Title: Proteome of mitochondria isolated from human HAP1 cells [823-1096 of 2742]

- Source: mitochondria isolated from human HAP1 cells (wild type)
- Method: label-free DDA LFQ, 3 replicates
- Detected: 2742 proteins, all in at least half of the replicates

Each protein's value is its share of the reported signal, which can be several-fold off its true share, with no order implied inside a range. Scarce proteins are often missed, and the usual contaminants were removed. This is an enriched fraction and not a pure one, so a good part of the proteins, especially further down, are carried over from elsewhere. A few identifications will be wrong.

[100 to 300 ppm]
AARS2 (Alanine--tRNA ligase, mitochondrial): annotated in: mitochondrion; ABHD14A (Protein ABHD14A): annotated in: cytoplasm and membrane; ACADS (Short-chain specific acyl-CoA dehydrogenase, mitochondrial): annotated in: mitochondrion; ACOT13 (Acyl-coenzyme A thioesterase 13): annotated in: cytoplasm and cytosol; ACSL3 (Fatty acid CoA ligase Acsl3): annotated in: mitochondrion and peroxisome; ACTN4 (Alpha-actinin-4): annotated in: nucleus and cytoplasm; ADPGK (ADP-dependent glucokinase): annotated in: secreted; AK4 (Adenylate kinase 4, mitochondrial): annotated in: mitochondrion; AKAP12 (A-kinase anchor protein 12): annotated in: cytoplasm and cell cortex; ALAS1 (5-aminolevulinate synthase, non-specific, mitochondrial): annotated in: mitochondrion; ALDH3A2 (Aldehyde dehydrogenase family 3 member A2): annotated in: microsome membrane and endoplasmic reticulum; ALG5 (Dolichyl-phosphate beta-glucosyltransferase): annotated in: endoplasmic reticulum; ALG8 (Dolichyl pyrophosphate Glc1Man9GlcNAc2 alpha-1,3-glucosyltransferase): annotated in: endoplasmic reticulum; ANXA1 (Annexin A1): annotated in: nucleus and cytoplasm; AP2B1 (AP-2 complex subunit beta): annotated in: cell membrane and membrane; APEX1 (DNA repair nuclease/redox regulator APEX1): annotated in: nucleus and nucleolus; APMAP (Adipocyte plasma membrane-associated protein): annotated in: membrane; ARL6IP5 (PRA1 family protein 3): annotated in: endoplasmic reticulum and cell membrane; ARMC1 (Armadillo repeat-containing protein 1): annotated in: cytoplasm and mitochondrion; ASPH (Aspartyl/asparaginyl beta-hydroxylase): annotated in: endoplasmic reticulum and sarcoplasmic reticulum membrane; ATL3 (Atlastin-3): annotated in: endoplasmic reticulum; ATP11C (Phospholipid-transporting ATPase IG): annotated in: cell membrane and endoplasmic reticulum; ATP13A1 (Endoplasmic reticulum transmembrane helix translocase): annotated in: endoplasmic reticulum; ATP1B1 (Sodium/potassium-transporting ATPase subunit beta-1): annotated in: cell membrane and apical cell membrane; ATP2B1 (Plasma membrane calcium-transporting ATPase 1): annotated in: cell membrane and basolateral cell membrane.
ATP6V0D1 (V-type proton ATPase subunit d 1): annotated in: membrane and lysosome; ATP6V1B2 (V-type proton ATPase subunit B, brain isoform): annotated in: apical cell membrane and melanosome; ATPAF2 (ATP synthase mitochondrial F1 complex assembly factor 2): annotated in: mitochondrion; BDH1 (D-beta-hydroxybutyrate dehydrogenase, mitochondrial): annotated in: mitochondrion; BTF3 (Transcription factor BTF3): annotated in: cytoplasm and nucleus; BUB3 (Mitotic checkpoint protein BUB3): annotated in: nucleus and chromosome; CACYBP (Calcyclin-binding protein): annotated in: nucleus and cytoplasm; CAPRIN1 (Caprin-1): annotated in: cytoplasm and cytoplasmic ribonucleoprotein granule; CBX3 (Chromobox protein homolog 3): annotated in: nucleus; CCT5 (T-complex protein 1 subunit epsilon): annotated in: cytoplasm and cytoskeleton; CD9 (CD9 antigen): annotated in: cell membrane and membrane; CD99 (CD99 antigen): annotated in: membrane; CDH2 (Cadherin-2): annotated in: cell membrane and sarcolemma; CDK1 (Cyclin-dependent kinase 1): annotated in: nucleus and cytoplasm; CDK5RAP3 (CDK5 regulatory subunit-associated protein 3): annotated in: endoplasmic reticulum and cytoplasm; CHDH (Choline dehydrogenase, mitochondrial): annotated in: mitochondrion; CHP1 (Calcineurin B homologous protein 1): annotated in: nucleus and cytoplasm; CISD2 (CDGSH iron-sulfur domain-containing protein 2): annotated in: endoplasmic reticulum and mitochondrion; CKAP5 (Cytoskeleton-associated protein 5): annotated in: cytoplasm and cytoskeleton; CMC2 (COX assembly mitochondrial protein 2 homolog): annotated in: mitochondrion; COA1 (Cytochrome c oxidase assembly factor 1 homolog): annotated in: mitochondrion; COA4 (Cytochrome c oxidase assembly factor 4 homolog, mitochondrial): annotated in: mitochondrion; COA7 (Cytochrome c oxidase assembly factor 7): annotated in: mitochondrion; COLGALT1 (Procollagen galactosyltransferase 1): annotated in: endoplasmic reticulum; COQ9 (Ubiquinone biosynthesis protein COQ9, mitochondrial): annotated in: mitochondrion.
CTSB (Cathepsin B): annotated in: lysosome and melanosome; CTSZ (Cathepsin Z): annotated in: lysosome; CXADR (Coxsackievirus and adenovirus receptor): annotated in: cell membrane and basolateral cell membrane; DAG1 (Dystroglycan 1): annotated in: secreted and extracellular space; DBN1 (Drebrin): annotated in: cytoplasm and cell projection; DBT (Lipoamide acyltransferase component of branched-chain alpha-keto acid dehydrogenase complex, mitochondrial): annotated in: mitochondrion; DCXR (L-xylulose reductase): annotated in: membrane; DDX28 (Probable ATP-dependent RNA helicase DDX28): annotated in: nucleus and mitochondrion; DDX3X (ATP-dependent RNA helicase DDX3X): annotated in: cell membrane and nucleus; DEGS1 (Sphingolipid delta(4)-desaturase DES1): annotated in: mitochondrion and endoplasmic reticulum; DGUOK (Deoxyguanosine kinase, mitochondrial): annotated in: mitochondrion; DHCR7 (7-dehydrocholesterol reductase): annotated in: endoplasmic reticulum; DNAJA1 (DnaJ homolog subfamily A member 1): annotated in: membrane and cytoplasm; DNAJC5 (DnaJ homolog subfamily C member 5): annotated in: cytoplasm and cytosol; DPM1 (Dolichol-phosphate mannosyltransferase subunit 1): annotated in: endoplasmic reticulum; DPM3 (Dolichol-phosphate mannosyltransferase subunit 3): annotated in: endoplasmic reticulum; DSG2 (Desmoglein-2): annotated in: cell membrane and cell junction; DYNC1H1 (Cytoplasmic dynein 1 heavy chain 1): annotated in: cytoplasm and cytoskeleton; EFNB1 (Ephrin-B1): annotated in: cell membrane and membrane raft; EIF2S1 (Eukaryotic translation initiation factor 2 subunit 1): annotated in: cytoplasm and stress granule; EIF2S2 (Eukaryotic translation initiation factor 2 subunit 2): annotated in: cytoplasm and cytosol; EIF2S3/EIF2S3B (Eukaryotic translation initiation factor 2 subunit 3): annotated in: cytoplasm and cytosol; EIF3A (Eukaryotic translation initiation factor 3 subunit A): annotated in: cytoplasm; EIF3B (Eukaryotic translation initiation factor 3 subunit B): annotated in: cytoplasm and stress granule; ELAC2 (Zinc phosphodiesterase ELAC protein 2): annotated in: mitochondrion and nucleus.
ELOVL1 (Very long chain fatty acid elongase 1): annotated in: endoplasmic reticulum; EMC3 (ER membrane protein complex subunit 3): annotated in: endoplasmic reticulum; EMC7 (Endoplasmic reticulum membrane protein complex subunit 7): annotated in: endoplasmic reticulum; ENDOG (Endonuclease G, mitochondrial): annotated in: mitochondrion; ERLIN2 (Erlin-2): annotated in: endoplasmic reticulum; ERO1A (ERO1-like protein alpha): annotated in: endoplasmic reticulum and Golgi; ERP44 (Endoplasmic reticulum resident protein 44): annotated in: endoplasmic reticulum; ETF1 (Eukaryotic peptide chain release factor subunit 1): annotated in: cytoplasm; ETFDH (Electron transfer flavoprotein-ubiquinone oxidoreductase, mitochondrial): annotated in: mitochondrion; ETHE1 (Persulfide dioxygenase ETHE1, mitochondrial): annotated in: cytoplasm and nucleus; FASTKD2 (FAST kinase domain-containing protein 2, mitochondrial): annotated in: mitochondrion; FASTKD5 (FAST kinase domain-containing protein 5, mitochondrial): annotated in: mitochondrion; FBL (rRNA 2'-O-methyltransferase fibrillarin): annotated in: nucleus and nucleolus; FKBP10 (Peptidyl-prolyl cis-trans isomerase FKBP10): annotated in: endoplasmic reticulum; FKBP11 (Peptidyl-prolyl cis-trans isomerase FKBP11): annotated in: membrane; FKBP2 (Peptidyl-prolyl cis-trans isomerase FKBP2): annotated in: endoplasmic reticulum; FKBP3 (Peptidyl-prolyl cis-trans isomerase FKBP3): annotated in: nucleus; FUBP1 (Far upstream element-binding protein 1): annotated in: nucleus; FUNDC1 (FUN14 domain-containing protein 1): annotated in: mitochondrion; G3BP1 (Ras GTPase-activating protein-binding protein 1): annotated in: cytoplasm and cytosol; G6PD (Glucose-6-phosphate 1-dehydrogenase): annotated in: cytoplasm and cytosol; GARS1 (Glycine--tRNA ligase): annotated in: cytoplasm and cell projection; GATB (Glutamyl-tRNA(Gln) amidotransferase subunit B, mitochondrial): annotated in: mitochondrion; GATC (Glutamyl-tRNA(Gln) amidotransferase subunit C, mitochondrial): annotated in: mitochondrion; GCDH (Glutaryl-CoA dehydrogenase, mitochondrial): annotated in: mitochondrion.
GDI2 (Rab GDP dissociation inhibitor beta): annotated in: cytoplasm and membrane; GFM2 (Ribosome-releasing factor 2, mitochondrial): annotated in: mitochondrion; GGH (Gamma-glutamyl hydrolase): annotated in: secreted and extracellular space; GLA (Alpha-galactosidase A): annotated in: lysosome; GNA11 (Guanine nucleotide-binding protein subunit alpha-11): annotated in: cell membrane and cytoplasm; GNA13 (Guanine nucleotide-binding protein subunit alpha-13): annotated in: cell membrane and melanosome; GPX1 (Glutathione peroxidase 1): annotated in: cytoplasm and mitochondrion; GPX8 (Probable glutathione peroxidase 8): annotated in: membrane; GTF2I (General transcription factor II-I): annotated in: cytoplasm and nucleus; GTPBP10 (GTP-binding protein 10): annotated in: nucleus and nucleolus; GUF1 (Translation factor GUF1, mitochondrial): annotated in: mitochondrion; HARS2 (Histidine--tRNA ligase, mitochondrial): annotated in: mitochondrion; HDAC2 (Histone deacetylase 2): annotated in: nucleus and cytoplasm; HEXA (Beta-hexosaminidase subunit alpha): annotated in: lysosome; HIBADH (3-hydroxyisobutyrate dehydrogenase, mitochondrial): annotated in: mitochondrion; HMGCL (Hydroxymethylglutaryl-CoA lyase, mitochondrial): annotated in: mitochondrion and peroxisome; HNRNPDL (Heterogeneous nuclear ribonucleoprotein D-like): annotated in: nucleus and cytoplasm; HNRNPR (Heterogeneous nuclear ribonucleoprotein R): annotated in: nucleus and microsome; HRAS (GTPase HRas): annotated in: cell membrane and Golgi; HSDL1 (Inactive hydroxysteroid dehydrogenase-like protein 1): annotated in: mitochondrion; HSPH1 (Heat shock protein 105 kDa): annotated in: cytoplasm; HTRA2 (Serine protease HTRA2, mitochondrial): annotated in: mitochondrion and endoplasmic reticulum; IBA57 (Iron-sulfur cluster assembly factor IBA57, mitochondrial): annotated in: mitochondrion; IGF2BP1 (Insulin-like growth factor 2 mRNA-binding protein 1): annotated in: nucleus and cytoplasm; ILF3 (Interleukin enhancer-binding factor 3): annotated in: nucleus and nucleolus.
ISCU (Iron-sulfur cluster assembly enzyme ISCU): annotated in: mitochondrion and cytoplasm; KHSRP (Far upstream element-binding protein 2): annotated in: nucleus and cytoplasm; KPNA2 (Importin subunit alpha-1): annotated in: cytoplasm and nucleus; L2HGDH (L-2-hydroxyglutarate dehydrogenase, mitochondrial): annotated in: mitochondrion; LAMC1 (Laminin subunit gamma-1): annotated in: secreted and extracellular space; LAMP1 (Lysosome-associated membrane glycoprotein 1): annotated in: lysosome and endosome membrane; LMAN1 (Protein ERGIC-53): annotated in: endoplasmic reticulum and Golgi; LRPAP1 (Alpha-2-macroglobulin receptor-associated protein): annotated in: rough endoplasmic reticulum lumen and endoplasmic reticulum; LYPLA1 (Acyl-protein thioesterase 1): annotated in: cytoplasm and cell membrane; M6PR (Cation-dependent mannose-6-phosphate receptor): annotated in: lysosome; MACROD1 (ADP-ribose glycohydrolase MACROD1): annotated in: nucleus; MACROH2A1 (Core histone macro-H2A.1): annotated in: nucleus and chromosome; MANF (Mesencephalic astrocyte-derived neurotrophic factor): annotated in: secreted and endoplasmic reticulum; MAOA (Amine oxidase [flavin-containing] A): annotated in: mitochondrion; MAP1LC3B/MAP1LC3B2/MAP1LC3A (Microtubule-associated protein 1 light chain 3 beta): annotated in: cytoplasmic vesicle and autophagosome membrane; MAPRE1 (Microtubule-associated protein RP/EB family member 1): annotated in: cytoplasm and cytoskeleton; MCU (Calcium uniporter protein, mitochondrial): annotated in: mitochondrion; MECR (Enoyl-[acyl-carrier-protein] reductase, mitochondrial): annotated in: mitochondrion and cytoplasm; MFN2 (Mitofusin-2): annotated in: mitochondrion; MIPEP (Mitochondrial intermediate peptidase): annotated in: mitochondrion; MKI67 (Proliferation marker protein Ki-67): annotated in: chromosome and nucleus; MMAB (Corrinoid adenosyltransferase MMAB): annotated in: mitochondrion; MOGS (Mannosyl-oligosaccharide glucosidase): annotated in: endoplasmic reticulum; MPZL1 (Myelin protein zero-like protein 1): annotated in: membrane; MRI1 (Methylthioribose-1-phosphate isomerase): annotated in: nucleus and cytoplasm.
MRM1 (rRNA methyltransferase 1, mitochondrial): annotated in: mitochondrion; MRM3 (rRNA methyltransferase 3, mitochondrial): annotated in: mitochondrion; MRPL17 (Large ribosomal subunit protein bL17m): annotated in: mitochondrion; MRPL21 (Large ribosomal subunit protein bL21m): annotated in: mitochondrion; MRPL23 (Large ribosomal subunit protein uL23m): annotated in: mitochondrion; MRPL30 (Large ribosomal subunit protein uL30m): annotated in: mitochondrion; MRPL35 (Large ribosomal subunit protein bL35m): annotated in: mitochondrion; MRPL38 (Large ribosomal subunit protein mL38): annotated in: mitochondrion; MRPS12 (Small ribosomal subunit protein uS12m): annotated in: mitochondrion; MRPS18A (Large ribosomal subunit protein mL66): annotated in: mitochondrion; MRPS28 (Small ribosomal subunit protein bS1m): annotated in: mitochondrion; MTFP1 (Mitochondrial fission process protein 1): annotated in: mitochondrion; MTHFD1 (C-1-tetrahydrofolate synthase, cytoplasmic): annotated in: cytoplasm; MTIF2 (Translation initiation factor IF-2, mitochondrial): annotated in: mitochondrion; NADK2 (NAD kinase 2, mitochondrial): annotated in: mitochondrion; NARS1 (Asparagine--tRNA ligase, cytoplasmic): annotated in: cytoplasm; NCLN (BOS complex subunit NCLN): annotated in: endoplasmic reticulum; NDUFA11 (NADH dehydrogenase [ubiquinone] 1 alpha subcomplex subunit 11): annotated in: mitochondrion; NDUFAF7 (Protein arginine methyltransferase NDUFAF7, mitochondrial): annotated in: mitochondrion; NDUFB7 (NADH dehydrogenase [ubiquinone] 1 beta subcomplex subunit 7): annotated in: mitochondrion; NDUFS6 (NADH dehydrogenase [ubiquinone] iron-sulfur protein 6, mitochondrial): annotated in: mitochondrion; NENF (Neudesin): annotated in: secreted and extracellular space; NOMO3/NOMO2 (BOS complex subunit NOMO3): annotated in: endoplasmic reticulum; NPTN (Neuroplastin): annotated in: cell membrane and postsynaptic density; NT5C3A (Cytosolic 5'-nucleotidase 3A): annotated in: cytoplasm and endoplasmic reticulum.
NUDT19 (Acyl-coenzyme A diphosphatase NUDT19): annotated in: peroxisome; OSBPL8 (Oxysterol-binding protein-related protein 8): annotated in: endoplasmic reticulum and nucleus; P4HA1 (Prolyl 4-hydroxylase subunit alpha-1): annotated in: endoplasmic reticulum; PARS2 (Probable proline--tRNA ligase, mitochondrial): annotated in: mitochondrion; PC (Pyruvate carboxylase, mitochondrial): annotated in: mitochondrion; PCMT1 (Protein-L-isoaspartate(D-aspartate) O-methyltransferase): annotated in: cytoplasm and cytosol; PDE12 (2',5'-phosphodiesterase 12): annotated in: mitochondrion; PET100 (Protein PET100 homolog, mitochondrial): annotated in: membrane and mitochondrion; PGD (6-phosphogluconate dehydrogenase, decarboxylating): annotated in: cytoplasm; PGRMC2 (Membrane-associated progesterone receptor component 2): annotated in: membrane and nucleus; PHGDH (D-3-phosphoglycerate dehydrogenase); PLBD2 (Putative phospholipase B-like 2): annotated in: lysosome; PLD6 (Mitochondrial cardiolipin hydrolase): annotated in: mitochondrion and Golgi; PNKD (Probable thioesterase PNKD): annotated in: cell membrane and mitochondrion; PPA1 (Inorganic pyrophosphatase): annotated in: cytoplasm; PRCP (Lysosomal Pro-X carboxypeptidase): annotated in: lysosome; PRDX6 (Peroxiredoxin-6): annotated in: cytoplasm and lysosome; PSIP1 (PC4 and SFRS1-interacting protein): annotated in: nucleus; PSMA5 (Proteasome subunit alpha type-5): annotated in: cytoplasm and nucleus; PTPN1 (Tyrosine-protein phosphatase non-receptor type 1): annotated in: endoplasmic reticulum; PUS1 (Pseudouridylate synthase 1 homolog): annotated in: mitochondrion and nucleus; RAB10 (Ras-related protein Rab-10): annotated in: cytoplasmic vesicle membrane and Golgi; RAB18 (Ras-related protein Rab-18): annotated in: endoplasmic reticulum and Golgi; RAB1A (Ras-related protein Rab-1A): annotated in: Golgi and endoplasmic reticulum; RAB21 (Ras-related protein Rab-21): annotated in: endoplasmic reticulum and Golgi.
RAB35 (Ras-related protein Rab-35): annotated in: cell membrane and membrane; RAB8B (Ras-related protein Rab-8B): annotated in: cell membrane and cytoplasmic vesicle; RANBP1 (Ran-specific GTPase-activating protein); RAP1A (Ras-related protein Rap-1A): annotated in: cell membrane and cytoplasm; RARS2 (Probable arginine--tRNA ligase, mitochondrial): annotated in: mitochondrion; RBBP4 (Histone-binding protein RBBP4): annotated in: nucleus and chromosome; RDH13 (Retinol dehydrogenase 13): annotated in: mitochondrion; RHOG (Rho-related GTP-binding protein RhoG): annotated in: cell membrane; RHOT1 (Mitochondrial Rho GTPase 1): annotated in: mitochondrion; RMDN1 (Regulator of microtubule dynamics protein 1): annotated in: cytoplasm and cytoskeleton; RPL38 (Large ribosomal subunit protein eL38): annotated in: cytoplasm; RRAS2 (Ras-related protein R-Ras2): annotated in: cell membrane and Golgi; RTCB (RNA-splicing ligase RtcB homolog): annotated in: nucleus and cytoplasm; RTN3 (Reticulon-3): annotated in: endoplasmic reticulum and Golgi; RTN4IP1 (NAD(P)H oxidoreductase RTN4IP1, mitochondrial): annotated in: mitochondrion; RUVBL1 (RuvB-like 1): annotated in: nucleus and nucleoplasm; SACM1L (Phosphatidylinositol-3-phosphatase SAC1): annotated in: endoplasmic reticulum and Golgi; SCAMP2 (Secretory carrier-associated membrane protein 2): annotated in: Golgi and recycling endosome membrane; SCAMP3 (Secretory carrier-associated membrane protein 3): annotated in: membrane; SCARB1 (Scavenger receptor class B member 1): annotated in: cell membrane and membrane; SCCPDH (Saccharopine dehydrogenase-like oxidoreductase); SCP2 (Sterol carrier protein 2): annotated in: peroxisome and cytoplasm; SDF2L1 (Stromal cell-derived factor 2-like protein 1): annotated in: endoplasmic reticulum; SDHAF3 (Succinate dehydrogenase assembly factor 3, mitochondrial): annotated in: mitochondrion; SEC22B (Vesicle-trafficking protein SEC22b): annotated in: endoplasmic reticulum and Golgi.
SEPTIN6 (Septin-6): annotated in: cytoplasm and cytoskeleton; SLC25A15 (Mitochondrial ornithine transporter 1): annotated in: mitochondrion; SLC25A20 (Mitochondrial carnitine/acylcarnitine carrier protein): annotated in: mitochondrion; SLC25A22 (Mitochondrial glutamate carrier 1): annotated in: mitochondrion; SLC29A1 (Equilibrative nucleoside transporter 1): annotated in: basolateral cell membrane and apical cell membrane; SLC38A2 (Sodium-coupled neutral amino acid symporter 2): annotated in: cell membrane; SLC38A5 (Sodium-coupled neutral amino acid transporter 5): annotated in: cell membrane; SLC5A6 (Sodium-dependent multivitamin transporter): annotated in: cell membrane and apical cell membrane; SMC4 (Structural maintenance of chromosomes protein 4): annotated in: nucleus and cytoplasm; SMIM26 (Small integral membrane protein 26): annotated in: mitochondrion; SPNS1 (Protein spinster homolog 1): annotated in: lysosome and mitochondrion; SPTAN1 (Spectrin alpha chain, non-erythrocytic 1); SRP14 (Signal recognition particle 14 kDa protein): annotated in: cytoplasm; SRSF9 (Serine/arginine-rich splicing factor 9): annotated in: nucleus; SSRP1 (FACT complex subunit SSRP1): annotated in: nucleus and nucleolus; ST13/ST13P5/ST13P4 (Hsc70-interacting protein): annotated in: cytoplasm; STIP1 (Stress-induced-phosphoprotein 1): annotated in: cytoplasm and nucleus; STMN1 (Stathmin): annotated in: cytoplasm and cytoskeleton; SUB1 (Activated RNA polymerase II transcriptional coactivator p15): annotated in: nucleus; SUPT16H (FACT complex subunit SPT16): annotated in: nucleus and chromosome; SUPV3L1 (ATP-dependent RNA helicase SUPV3L1, mitochondrial): annotated in: nucleus and mitochondrion; SVIP (Small VCP/p97-interacting protein): annotated in: membrane and smooth endoplasmic reticulum membrane; TAGLN2 (Transgelin-2); TARS2 (Threonine--tRNA ligase, mitochondrial): annotated in: mitochondrion; TBL2 (Transducin beta-like protein 2).
TFB1M (Dimethyladenosine transferase 1, mitochondrial): annotated in: mitochondrion; TIMM10 (Mitochondrial import inner membrane translocase subunit Tim10): annotated in: mitochondrion; TMEM126B (Complex I assembly factor TMEM126B, mitochondrial): annotated in: mitochondrion; TOP1 (DNA topoisomerase 1): annotated in: nucleus and nucleolus; TOR1AIP2 (Torsin-1A-interacting protein 2): annotated in: endoplasmic reticulum and nucleus; TP53BP1 (TP53-binding protein 1): annotated in: nucleus and chromosome; TPI1 (Triosephosphate isomerase): annotated in: cytoplasm; TRIM28 (Transcription intermediary factor 1-beta): annotated in: nucleus; TUBA1C (Tubulin alpha-1C chain): annotated in: cytoplasm and cytoskeleton; TUBB6 (Tubulin beta-6 chain): annotated in: cytoplasm and cytoskeleton; TXN (Thioredoxin): annotated in: nucleus and cytoplasm; TXNL1 (Thioredoxin-like protein 1): annotated in: cytoplasm and nucleus; UACA (Uveal autoantigen with coiled-coil domains and ankyrin repeats): annotated in: nucleus and cytoplasm; UBA1 (Ubiquitin-like modifier-activating enzyme 1): annotated in: cytoplasm and mitochondrion; UBE2N/UBE2NL (Ubiquitin-conjugating enzyme E2 N): annotated in: nucleus and cytoplasm; UBXN4 (UBX domain-containing protein 4): annotated in: endoplasmic reticulum and nucleus; UQCC3 (Ubiquinol-cytochrome-c reductase complex assembly factor 3): annotated in: mitochondrion; VARS1 (Valine--tRNA ligase); YBX3 (Y-box-binding protein 3): annotated in: cytoplasm and nucleus; YES1 (Tyrosine-protein kinase Yes): annotated in: cell membrane and cytoplasm; YIF1B (Protein YIF1B): annotated in: endoplasmic reticulum and Golgi; YWHAB (14-3-3 protein beta/alpha): annotated in: cytoplasm and melanosome; YWHAH (14-3-3 protein eta); ZMPSTE24 (CAAX prenyl protease 1 homolog): annotated in: endoplasmic reticulum and nucleus.